Title: Bos taurus THBS4 (Thrombospondin-4)

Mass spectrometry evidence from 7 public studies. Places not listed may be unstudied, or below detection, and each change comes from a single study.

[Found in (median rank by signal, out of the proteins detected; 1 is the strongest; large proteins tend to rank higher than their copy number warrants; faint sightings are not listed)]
• blood serum: #140 of 400 (1 study)
• vitreous humor: #640 of 1200 (1 study)
• rumen epithelium: #2100 of 3000 (1 study)
• kidney: #2900 of 5200 (1 study)

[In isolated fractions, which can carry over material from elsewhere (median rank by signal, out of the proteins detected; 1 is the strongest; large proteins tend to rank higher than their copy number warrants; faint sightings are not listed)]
• articular cartilage, culture medium: #25 of 470 (1 study)
• fetal bovine serum, small extracellular vesicles: #63 of 800 (1 study)
• blood serum, filter-retained particles: #240 of 1100 (1 study)

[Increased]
• culture medium of knee articular cartilage explants from 1-2-week-old calves | dexamethasone vs none, both with injury plus cytokines | 1.9x (n=3)

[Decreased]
• culture medium of knee articular cartilage explants from 1-2-week-old calves | TNFα/IL-6/sIL-6R cytokines vs untreated | 2.4x (n=3)
• small extracellular vesicles isolated by ultracentrifugation from foetal bovine serum | heat inactivation after EV depletion vs no heat inactivation | 1.8x (n=3)
• small extracellular vesicles isolated by ultracentrifugation from foetal bovine serum | heat inactivation after EV depletion vs heat inactivation before EV depletion | 1.7x (n=3)